== Luteolin ==

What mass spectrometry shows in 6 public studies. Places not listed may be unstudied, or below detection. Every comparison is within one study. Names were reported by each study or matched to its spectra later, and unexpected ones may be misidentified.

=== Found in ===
saliva (Homo sapiens) — 1 study
blood plasma (Homo sapiens) — 1 study
edible part (Olea europaea) — 1 study
leaf (Oryza sativa) — 1 study
fruit (Phoenix dactylifera) — 1 study
feces (microbial community with Homo sapiens) — 1 study

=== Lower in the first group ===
week 4 vs week 1 after diagnosis, in stool of people with primary Clostridioides difficile infection: 5.4× (n=36)